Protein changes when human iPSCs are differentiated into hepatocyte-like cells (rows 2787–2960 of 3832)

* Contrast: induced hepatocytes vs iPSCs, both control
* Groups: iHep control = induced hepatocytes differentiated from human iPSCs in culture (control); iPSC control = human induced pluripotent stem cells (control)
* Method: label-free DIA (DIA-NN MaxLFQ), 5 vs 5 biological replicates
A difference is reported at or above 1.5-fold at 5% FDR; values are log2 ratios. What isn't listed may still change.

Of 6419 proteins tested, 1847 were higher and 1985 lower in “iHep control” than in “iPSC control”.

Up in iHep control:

| gene | name | log2 ratio | same direction in | q |
| --- | --- | --- | --- | --- |
| MICAL1 | [F-actin]-monooxygenase MICAL1 | +1.0 | 5/5 | 3e-07 |
| CLTA | Clathrin light chain A | +1.0 | 5/5 | 0.0001 |
| SRSF9 | Serine/arginine-rich splicing factor 9 | +1.0 | 5/5 | 4e-08 |
| LAMTOR2 | Ragulator complex protein LAMTOR2 | +1.0 | 5/5 | 4e-05 |
| FAHD2A | Oxaloacetate tautomerase FAHD2A, mitochondrial | +1.0 | 5/5 | 1e-08 |
| TPM1 | Tropomyosin alpha-1 chain | +1.0 | 5/5 | 4e-06 |
| PGM1 | Phosphoglucomutase-1 | +1.0 | 5/5 | 1e-07 |
| CDC42 | Cell division control protein 42 homolog | +1.0 | 5/5 | 1e-06 |
| RABAC1 | Prenylated Rab acceptor protein 1 | +1.0 | 5/5 | 3e-08 |
| GOLGA2 | Golgin subfamily A member 2 | +1.0 | 5/5 | 4e-07 |
| PLOD3 | Multifunctional procollagen lysine hydroxylase and glycosyltransferase LH3 | +1.0 | 5/5 | 2e-08 |
| VAMP3 | Vesicle-associated membrane protein 3 | +1.0 | 5/5 | 2e-07 |
| CCN1 | CCN family member 1 | +1.0 | 5/5 | 7e-06 |
| PFKP | ATP-dependent 6-phosphofructokinase, platelet type | +0.9 | 5/5 | 1e-06 |
| ATP5MG | ATP synthase F(0) complex subunit g, mitochondrial | +0.9 | 5/5 | 1e-05 |
| ELAVL1 | ELAV-like protein 1 | +0.9 | 5/5 | 4e-06 |
| RHBDF1 | Inactive rhomboid protein 1 | +0.9 | 5/5 | 0.002 |
| MECR | Enoyl-[acyl-carrier-protein] reductase, mitochondrial | +0.9 | 5/5 | 8e-05 |
| PXDN | Peroxidasin homolog | +0.9 | 5/5 | 1e-08 |
| NHSL3 | NHS-like protein 3 | +0.9 | 5/5 | 1e-07 |
| SPNS1 | Protein spinster homolog 1 | +0.9 | 5/5 | 2e-06 |
| PTGIS | Prostacyclin synthase | +0.9 | 5/5 | 4e-08 |
| PDHA1 | Pyruvate dehydrogenase E1 component subunit alpha, somatic form, mitochondrial | +0.9 | 5/5 | 6e-06 |
| DENND4C | DENN domain-containing protein 4C | +0.9 | 5/5 | 2e-05 |
| NADK2 | NAD kinase 2, mitochondrial | +0.9 | 5/5 | 1e-07 |
| CDC42SE1 | CDC42 small effector protein 1 | +0.9 | 5/5 | 8e-08 |
| PITPNM1 | Membrane-associated phosphatidylinositol transfer protein 1 | +0.9 | 5/5 | 7e-05 |
| AMOTL2 | Angiomotin-like protein 2 | +0.9 | 5/5 | 7e-06 |
| SPINT1 | Kunitz-type protease inhibitor 1 | +0.9 | 5/5 | 6e-08 |
| LEMD2 | LEM domain-containing protein 2 | +0.9 | 5/5 | 4e-07 |
| NANS | N-acetylneuraminate-9-phosphate synthase | +0.9 | 5/5 | 4e-07 |
| STOM | Stomatin | +0.9 | 5/5 | 3e-06 |
| MT-ATP6 | ATP synthase F(0) complex subunit a | +0.9 | 5/5 | 0.0008 |
| FBN2 | Fibrillin-2 | +0.9 | 5/5 | 0.0004 |
| TMEM223 | Transmembrane protein 223 | +0.9 | 5/5 | 0.0004 |
| AKAP9 | A-kinase anchor protein 9 | +0.9 | 5/5 | 2e-08 |
| ATP6V1G1 | V-type proton ATPase subunit G 1 | +0.9 | 5/5 | 2e-06 |
| SDHA | Succinate dehydrogenase [ubiquinone] flavoprotein subunit, mitochondrial | +0.9 | 5/5 | 5e-07 |
| LMAN2 | Vesicular integral-membrane protein VIP36 | +0.9 | 5/5 | 6e-07 |
| SLC25A5 | ADP/ATP translocase 2 | +0.9 | 5/5 | 4e-08 |
| LRRC8D | Volume-regulated anion channel subunit LRRC8D | +0.9 | 5/5 | 7e-06 |
| VAMP8 | Vesicle-associated membrane protein 8 | +0.9 | 5/5 | 9e-07 |
| HPS3 | BLOC-2 complex member HPS3 | +0.9 | 4/4 | 0.0002 |
| RHOT1 | Mitochondrial Rho GTPase 1 | +0.9 | 5/5 | 2e-06 |
| TMCC1 | Transmembrane and coiled-coil domains protein 1 | +0.9 | 5/5 | 0.0004 |
| LAMP1 | Lysosome-associated membrane glycoprotein 1 | +0.9 | 5/5 | 1e-06 |
| TM9SF3 | Transmembrane 9 superfamily member 3 | +0.9 | 5/5 | 6e-07 |
| SNX6 | Sorting nexin-6 | +0.9 | 5/5 | 1e-07 |
| ALG12 | Dol-P-Man:Man(7)GlcNAc(2)-PP-Dol alpha-1,6-mannosyltransferase | +0.9 | 5/5 | 5e-06 |
| PGRMC2 | Membrane-associated progesterone receptor component 2 | +0.9 | 5/5 | 8e-07 |
| FRMD8 | FERM domain-containing protein 8 | +0.9 | 5/5 | 3e-07 |
| DIAPH1 | Protein diaphanous homolog 1 | +0.9 | 5/5 | 5e-08 |
| RAI1 | Retinoic acid-induced protein 1 | +0.9 | 5/5 | 0.002 |
| RNF7 | RING-box protein 2 | +0.9 | 5/5 | 0.0004 |
| ORAI1 | Calcium release-activated calcium channel protein 1 | +0.9 | 5/5 | 0.0002 |
| AP2M1 | AP-2 complex subunit mu | +0.9 | 5/5 | 3e-07 |
| OSBPL3 | Oxysterol-binding protein-related protein 3 | +0.9 | 5/5 | 0.0005 |
| TBC1D20 | TBC1 domain family member 20 | +0.9 | 5/5 | 4e-06 |
| HSD17B11 | Estradiol 17-beta-dehydrogenase 11 | +0.9 | 5/5 | 1e-05 |
| PLBD1 | Phospholipase B-like 1 | +0.9 | 5/5 | 3e-07 |
| ATP5F1B | ATP synthase F(1) complex subunit beta, mitochondrial | +0.9 | 5/5 | 2e-06 |
| DNAJC1 | DnaJ homolog subfamily C member 1 | +0.9 | 5/5 | 1e-07 |
| RAD23A | UV excision repair protein RAD23 homolog A | +0.9 | 4/4 | 0.0005 |
| GFM2 | Ribosome-releasing factor 2, mitochondrial | +0.9 | 5/5 | 8e-08 |
| VAPB | Vesicle-associated membrane protein-associated protein B/C | +0.9 | 5/5 | 7e-08 |
| DLGAP4 | Disks large-associated protein 4 | +0.9 | 5/5 | 7e-06 |
| OSBPL11 | Oxysterol-binding protein-related protein 11 | +0.9 | 5/5 | 2e-06 |
| DNPEP | Aspartyl aminopeptidase | +0.9 | 5/5 | 9e-07 |
| SEC22A | Vesicle-trafficking protein SEC22a | +0.9 | 5/5 | 3e-06 |
| ASAP2 | Arf-GAP with SH3 domain, ANK repeat and PH domain-containing protein 2 | +0.9 | 5/5 | 2e-05 |
| AP2B1 | AP-2 complex subunit beta | +0.9 | 5/5 | 3e-07 |
| DIABLO | Diablo IAP-binding mitochondrial protein | +0.9 | 5/5 | 1e-05 |
| ESYT2 | Extended synaptotagmin-2 | +0.9 | 5/5 | 2e-07 |
| PURA | Transcriptional activator protein Pur-alpha | +0.9 | 5/5 | 2e-05 |
| RTCA | RNA 3'-terminal phosphate cyclase | +0.9 | 5/5 | 6e-05 |
| ATP2B1 | Plasma membrane calcium-transporting ATPase 1 | +0.9 | 5/5 | 2e-06 |
| SNX2 | Sorting nexin-2 | +0.9 | 5/5 | 1e-06 |
| RHOG | Rho-related GTP-binding protein RhoG | +0.9 | 5/5 | 2e-07 |
| ATP5MF | ATP synthase F(0) complex subunit f, mitochondrial | +0.9 | 5/5 | 5e-05 |
| TMCO1 | Calcium load-activated calcium channel | +0.9 | 5/5 | 8e-06 |
| HARS2 | Histidine--tRNA ligase, mitochondrial | +0.9 | 5/5 | 7e-08 |
| ATP5PD | ATP synthase peripheral stalk subunit d, mitochondrial | +0.9 | 5/5 | 3e-06 |
| USO1 | General vesicular transport factor p115 | +0.9 | 5/5 | 2e-07 |
| ERLIN2 | Erlin-2 | +0.9 | 5/5 | 6e-08 |
| FAH | Fumarylacetoacetase | +0.9 | 5/5 | 2e-05 |
| MMUT | Methylmalonyl-CoA mutase, mitochondrial | +0.9 | 5/5 | 3e-07 |
| PLA2G15 | Lysosomal phospholipase A and acyltransferase | +0.9 | 5/5 | 2e-05 |

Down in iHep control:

| gene | description | log2 ratio | same direction in | q |
| --- | --- | --- | --- | --- |
| FDPS | Farnesyl pyrophosphate synthase | -0.9 | 5/5 | 2e-07 |
| KIF2A | Kinesin-like protein KIF2A | -0.9 | 5/5 | 1e-05 |
| SUDS3 | Sin3 histone deacetylase corepressor complex component SDS3 | -0.9 | 5/5 | 3e-06 |
| RPS3A | Small ribosomal subunit protein eS1 | -0.9 | 5/5 | 9e-07 |
| RACK1 | Small ribosomal subunit protein RACK1 | -0.9 | 5/5 | 4e-07 |
| NXF1 | Nuclear RNA export factor 1 | -0.9 | 5/5 | 1e-06 |
| PARP1 | Poly [ADP-ribose] polymerase 1 | -0.9 | 5/5 | 6e-07 |
| PPP2R5E | Serine/threonine-protein phosphatase 2A 56 kDa regulatory subunit epsilon isoform | -0.9 | 5/5 | 2e-07 |
| SLCO4C1 | Solute carrier organic anion transporter family member 4C1 | -0.9 | 3/3 | 0.0002 |
| RPS29 | Small ribosomal subunit protein uS14 | -0.9 | 5/5 | 5e-05 |
| CSNK2B | Casein kinase II subunit beta | -0.9 | 5/5 | 1e-06 |
| MARS2 | Methionine--tRNA ligase, mitochondrial | -0.9 | 4/4 | 0.0002 |
| COL6A2 | Collagen alpha-2(VI) chain | -0.9 | 5/5 | 6e-06 |
| KDM5B | Lysine-specific demethylase 5B | -0.9 | 2/2 | 0.003 |
| TRMT6 | tRNA (adenine(58)-N(1))-methyltransferase non-catalytic subunit TRM6 | -0.9 | 5/5 | 3e-05 |
| ATXN10 | Ataxin-10 | -0.9 | 5/5 | 8e-06 |
| INIP | SOSS complex subunit C | -0.8 | 5/5 | 3e-06 |
| COX6A1 | Cytochrome c oxidase subunit 6A1, mitochondrial | -0.8 | 5/5 | 0.02 |
| SCAF8 | SR-related and CTD-associated factor 8 | -0.8 | 5/5 | 2e-07 |
| ALKBH1 | Nucleic acid dioxygenase ALKBH1 | -0.8 | 5/5 | 4e-07 |
| POLDIP3 | Polymerase delta-interacting protein 3 | -0.8 | 5/5 | 2e-07 |
| NAA20 | N-alpha-acetyltransferase 20 | -0.8 | 2/2 | 0.003 |
| SUPT5H | Transcription elongation factor SPT5 | -0.8 | 5/5 | 3e-08 |
| RPA2 | Replication protein A 32 kDa subunit | -0.8 | 5/5 | 0.0002 |
| OSBPL8 | Oxysterol-binding protein-related protein 8 | -0.8 | 5/5 | 5e-06 |
| TXNL1 | Thioredoxin-like protein 1 | -0.8 | 5/5 | 1e-07 |
| CYTH2 | Cytohesin-2 | -0.8 | 3/3 | 4e-05 |
| SRPK1 | SRSF protein kinase 1 | -0.8 | 5/5 | 5e-06 |
| DGCR8 | Microprocessor complex subunit DGCR8 | -0.8 | 5/5 | 7e-05 |
| SGF29 | SAGA-associated factor 29 | -0.8 | 5/5 | 3e-06 |
| ZC3H14 | Zinc finger CCCH domain-containing protein 14 | -0.8 | 5/5 | 2e-06 |
| RSL1D1 | Ribosomal L1 domain-containing protein 1 | -0.8 | 5/5 | 3e-07 |
| DIS3 | Exosome complex exonuclease RRP44 | -0.8 | 5/5 | 5e-07 |
| ZNF761 | Zinc finger protein 761 | -0.8 | 4/4 | 0.0003 |
| SMC1A | Structural maintenance of chromosomes protein 1A | -0.8 | 5/5 | 9e-08 |
| GLA | Alpha-galactosidase A | -0.8 | 5/5 | 8e-08 |
| PCID2 | PCI domain-containing protein 2 | -0.8 | 5/5 | 7e-08 |
| ALDOA | Fructose-bisphosphate aldolase A | -0.8 | 5/5 | 1e-07 |
| RPS2 | Small ribosomal subunit protein uS5 | -0.8 | 5/5 | 2e-05 |
| CLK2 | Dual specificity protein kinase CLK2 | -0.8 | 4/4 | 0.0005 |
| SUB1 | Activated RNA polymerase II transcriptional coactivator p15 | -0.8 | 5/5 | 0.0001 |
| WDR70 | WD repeat-containing protein 70 | -0.8 | 5/5 | 2e-05 |
| EP400 | E1A-binding protein p400 | -0.8 | 5/5 | 1e-06 |
| FUS | RNA-binding protein FUS | -0.8 | 5/5 | 0.0008 |
| CTBP2 | C-terminal-binding protein 2 | -0.8 | 5/5 | 6e-06 |
| FAU | Ubiquitin-like FUBI-ribosomal protein eS30 fusion protein | -0.8 | 5/5 | 4e-05 |
| DDX10 | Probable ATP-dependent RNA helicase DDX10 | -0.8 | 5/5 | 2e-06 |
| PDS5B | Sister chromatid cohesion protein PDS5 homolog B | -0.8 | 5/5 | 2e-06 |
| LRRC40 | Leucine-rich repeat-containing protein 40 | -0.8 | 5/5 | 4e-06 |
| ECHDC1 | Ethylmalonyl-CoA decarboxylase | -0.8 | 5/5 | 7e-05 |
| SMG5 | Nonsense-mediated mRNA decay factor SMG5 | -0.8 | 5/5 | 5e-05 |
| MED19 | Mediator of RNA polymerase II transcription subunit 19 | -0.8 | 5/5 | 2e-06 |
| YWHAQ | 14-3-3 protein theta | -0.8 | 5/5 | 8e-07 |
| LIAS | Lipoyl synthase, mitochondrial | -0.8 | 5/5 | 0.0002 |
| RANBP2 | E3 SUMO-protein ligase RanBP2 | -0.8 | 5/5 | 3e-07 |
| CBS | Cystathionine beta-synthase | -0.8 | 5/5 | 1e-05 |
| POLR1C | DNA-directed RNA polymerases I and III subunit RPAC1 | -0.8 | 5/5 | 3e-07 |
| ACLY | ATP-citrate synthase | -0.8 | 5/5 | 2e-06 |
| EIF4ENIF1 | Eukaryotic translation initiation factor 4E transporter | -0.8 | 5/5 | 8e-06 |
| NAT10 | RNA cytidine acetyltransferase | -0.8 | 5/5 | 2e-06 |
| SLC25A29 | Mitochondrial basic amino acids transporter | -0.8 | 5/5 | 2e-05 |
| STRAP | Serine-threonine kinase receptor-associated protein | -0.8 | 5/5 | 4e-07 |
| FHL2 | Four and a half LIM domains protein 2 | -0.8 | 5/5 | 7e-07 |
| TSPAN6 | Tetraspanin-6 | -0.8 | 5/5 | 1e-05 |
| ARID1A | AT-rich interactive domain-containing protein 1A | -0.8 | 5/5 | 5e-06 |
| YARS1 | Tyrosine--tRNA ligase, cytoplasmic | -0.8 | 5/5 | 2e-06 |
| BOD1L1 | Biorientation of chromosomes in cell division protein 1-like 1 | -0.8 | 5/5 | 1e-05 |
| CREBBP | CREB-binding protein | -0.8 | 5/5 | 0.0001 |
| MRM3 | rRNA methyltransferase 3, mitochondrial | -0.8 | 5/5 | 7e-07 |
| TBC1D4 | TBC1 domain family member 4 | -0.8 | 5/5 | 4e-06 |
| EXOSC5 | Exosome complex component RRP46 | -0.8 | 5/5 | 1e-05 |
| HPF1 | Histone PARylation factor 1 | -0.8 | 5/5 | 4e-06 |
| BRD4 | Bromodomain-containing protein 4 | -0.8 | 5/5 | 8e-07 |
| NUP93 | Nuclear pore complex protein Nup93 | -0.8 | 5/5 | 2e-07 |
| ZDHHC18 | Palmitoyltransferase ZDHHC18 | -0.8 | 3/3 | 0.001 |
| RBM27 | RNA-binding protein 27 | -0.8 | 5/5 | 3e-06 |
| HAUS1 | HAUS augmin-like complex subunit 1 | -0.8 | 3/3 | 0.001 |
| HCFC1 | Host cell factor 1 | -0.8 | 5/5 | 3e-07 |
| BLVRA | Biliverdin reductase A | -0.8 | 5/5 | 1e-06 |
| TIA1 | Cytotoxic granule associated RNA binding protein TIA1 | -0.8 | 5/5 | 1e-05 |
| EIF3G | Eukaryotic translation initiation factor 3 subunit G | -0.8 | 5/5 | 5e-07 |
| ACSL4 | Long-chain-fatty-acid--CoA ligase 4 | -0.8 | 5/5 | 1e-06 |
| LTA4H | Leukotriene A-4 hydrolase | -0.8 | 5/5 | 1e-06 |
| SERINC5 | Serine incorporator 5 | -0.8 | 5/5 | 4e-05 |
| GPBP1 | Vasculin | -0.8 | 5/5 | 0.004 |
| NUS1 | Dehydrodolichyl diphosphate synthase complex subunit NUS1 | -0.8 | 5/5 | 8e-05 |
| DDX50 | ATP-dependent RNA helicase DDX50 | -0.8 | 5/5 | 1e-06 |